# SPG21 (Maspardin) in Gallus gallus

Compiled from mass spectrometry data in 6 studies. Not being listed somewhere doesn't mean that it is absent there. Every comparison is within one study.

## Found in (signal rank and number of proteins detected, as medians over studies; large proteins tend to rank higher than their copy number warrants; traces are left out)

liver  #2900 of 5300 (1 study)
DT40 cells  #2900 of 5100 (2 studies, 2300 to 3400)
bursa of Fabricius (Gallus gallus with Reticuloendotheliosis virus)  #3400 of 5600 (1 study)

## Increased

day 15 vs day 1 of chondrogenic culture [chondrogenic micromass cultures from chicken embryonic limb bud chondroprogenitor cells]: 1.8-fold (n=3)

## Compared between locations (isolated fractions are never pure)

migrasomes (trypsin) vs cell body [Gallus gallus embryo cells]: 1.5-fold lower (n=2)